Toxoplasma gondii Ribosomal protein RPS13 (TGGT1_270380)

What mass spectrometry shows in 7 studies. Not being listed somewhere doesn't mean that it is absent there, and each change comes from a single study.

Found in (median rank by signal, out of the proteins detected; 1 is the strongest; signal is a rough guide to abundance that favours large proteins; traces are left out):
- tachyzoites	#100 of 4400 (3 studies, 93 to 280)
- cultured cells	#110 of 2600 (1 study)

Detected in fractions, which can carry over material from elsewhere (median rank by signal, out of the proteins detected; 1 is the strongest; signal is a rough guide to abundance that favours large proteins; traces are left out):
- tachyzoites, cytoskeleton	#88 of 980 (1 study)
- tachyzoites, exosomes	#64 of 320 (1 study)

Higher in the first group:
- cultured human cells; Toxoplasma gondii infection vs uninfected: quantified only in infected (n=6)
- mitochondria enriched from cultured human cells; Toxoplasma gondii infection vs uninfected: quantified only in infected (n=3)

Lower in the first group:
- Toxoplasma gondii GT1 tachyzoites purified from infected human foreskin fibroblast cultures; iron depletion (deferoxamine) vs control: 1.5× (n=3)